# Trypanosoma cruzi C4B63_19g135, Ubiquitin carboxyl-terminal hydrolase

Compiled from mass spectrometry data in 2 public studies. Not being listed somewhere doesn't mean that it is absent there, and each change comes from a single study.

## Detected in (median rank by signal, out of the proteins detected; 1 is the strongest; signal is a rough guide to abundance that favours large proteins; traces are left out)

cultured cells (Trypanosoma cruzi with Rattus norvegicus) — rank 550 of 3100 (1 study)
cultured cells — rank 1300 of 3200 (1 study)
trypomastigotes — rank 1100 of 2300 (1 study)

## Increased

Trypanosoma cruzi Sylvio X10 metacyclic trypomastigotes purified from culture vs Trypanosoma cruzi Sylvio X10 epimastigotes from axenic culture | metacyclic trypomastigotes vs epimastigotes | 3.3× (n=4)
Trypanosoma cruzi Sylvio X10 amastigotes purified from infected H9-C2 cardiomyocyte cultures vs Trypanosoma cruzi Sylvio X10 epimastigotes from axenic culture | amastigotes vs epimastigotes | 2.7× (n=4)
Trypanosoma cruzi Sylvio X10 cell culture-derived trypomastigotes from infected H9-C2 cardiomyocyte cultures vs Trypanosoma cruzi Sylvio X10 epimastigotes from axenic culture | cell-derived trypomastigotes vs epimastigotes | 2.6× (n=4)